**PLB1 (Phospholipase B1), Sus scrofa**

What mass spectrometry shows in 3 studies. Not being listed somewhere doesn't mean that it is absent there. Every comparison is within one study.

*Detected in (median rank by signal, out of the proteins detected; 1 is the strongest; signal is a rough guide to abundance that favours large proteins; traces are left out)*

• feces (microbial community with Sus scrofa domesticus): rank 110 of 160 (1 study)
• ileal contents: rank 180 of 270 (1 study)
• jejunum: rank 1500 of 3500 (1 study)

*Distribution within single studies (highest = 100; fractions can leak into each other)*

• jejunum 100, proximal colon 58, distal colon 56

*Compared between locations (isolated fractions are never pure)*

• jejunum vs proximal colon — gastrointestinal mucus of adult pig — 1.7× higher (n=3)